== minor histocompatibility protein HA-1 isoform X3 (ARHGAP45) in Sus scrofa [XP_003354009.1] ==

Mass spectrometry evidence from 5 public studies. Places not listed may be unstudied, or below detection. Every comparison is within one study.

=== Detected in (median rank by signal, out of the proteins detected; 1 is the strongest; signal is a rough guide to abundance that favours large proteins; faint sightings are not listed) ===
- airway leukocytes	no. 700 of 2400 (1 study)
- lung	no. 1700 of 6100 (1 study)
- lung	no. 1900 of 4600 (1 study)
- lung lower lobe	no. 1900 of 3200 (1 study)
- lung upper lobe	no. 1900 of 2900 (1 study)
- proximal colon	no. 2400 of 3500 (1 study)